Human U2OS cell phospholipids and sphingolipids (negative mode) 4 hours after Dmr-PERK activation versus untreated

U2OS osteosarcoma cells expressing Dmr-PERK, a PERK kinase that dimerizes and becomes active when AP20187 is added, were treated for 4 hours and compared with untreated cells. Active PERK phosphorylates eIF2α, triggering the integrated stress response on its own.

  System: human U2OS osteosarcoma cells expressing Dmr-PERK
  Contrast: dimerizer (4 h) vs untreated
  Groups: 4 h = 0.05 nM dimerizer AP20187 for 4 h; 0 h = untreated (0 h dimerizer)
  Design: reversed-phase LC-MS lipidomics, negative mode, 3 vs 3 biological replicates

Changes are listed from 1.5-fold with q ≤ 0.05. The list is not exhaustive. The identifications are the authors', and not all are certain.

Of 289 compounds compared, 1 was higher and none lower in “4 h” than in “0 h”.

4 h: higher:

| metabolite | fold change | same direction in |
| --- | --- | --- |
| Cer 16:1;O2/18:1 | 1.5x | 3/3 |

At this early time point one C16-containing ceramide rises modestly, about 1.5-fold.